Title: tip41, Type 2A phosphatase activator tip41, Schizosaccharomyces pombe

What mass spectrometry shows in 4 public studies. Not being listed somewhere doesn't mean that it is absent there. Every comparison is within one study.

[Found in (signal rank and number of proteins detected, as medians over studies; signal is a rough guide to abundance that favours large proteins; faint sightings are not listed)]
- cultured cells	#1600 of 3000 (2 studies, 1100 to 2100)

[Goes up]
- phosphate-free medium for 4 h vs before starvation, in Schizosaccharomyces pombe whole-cell lysates: 1.4×
- phosphate-free medium for 8 h vs before starvation, in Schizosaccharomyces pombe whole-cell lysates: 1.7×
- phosphate-free medium for 12 h vs before starvation, in Schizosaccharomyces pombe whole-cell lysates: 1.9×
- phosphate-free medium for 24 h vs before starvation, in Schizosaccharomyces pombe whole-cell lysates: 2.3×
- phosphate starvation for 12 h vs phosphate-replete medium, in culture medium of Schizosaccharomyces pombe cells grown in defined synthetic medium for 12 h: 2.7× (n=3)